**Psme3ip1 (Proteasome activator subunit 3 interacting protein 1), Rattus norvegicus**

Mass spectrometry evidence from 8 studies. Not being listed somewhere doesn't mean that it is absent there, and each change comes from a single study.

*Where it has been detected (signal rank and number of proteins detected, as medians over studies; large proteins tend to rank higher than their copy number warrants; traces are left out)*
• PC12 cells [rank 1800 of 3900 (1 study)]
• INS-1 cells [rank 2100 of 5000 (1 study)]
• frontal cortex [rank 3400 of 6700 (1 study)]
• testis [rank 3200 of 5600 (1 study)]
• hippocampus [rank 3900 of 6700 (2 studies, 3000 to 4700)]
• cultured neuronal cells [rank 3800 of 6300 (1 study)]
• INS-1E cells [rank 5300 of 10000 (1 study)]

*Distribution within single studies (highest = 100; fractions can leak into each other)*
• fractions of INS-1E cells: cytoplasm 100, whole 47, membranes 23, nucleus 10

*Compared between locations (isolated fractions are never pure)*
• Rattus norvegicus INS-1E cells; cytoplasm vs total lysate: 1.7-fold higher (n=3)
• Rattus norvegicus INS-1E cells; membrane fraction vs total lysate: 2.5-fold lower (n=3)
• Rattus norvegicus INS-1E cells; nucleus vs total lysate: 4.6-fold lower (n=3)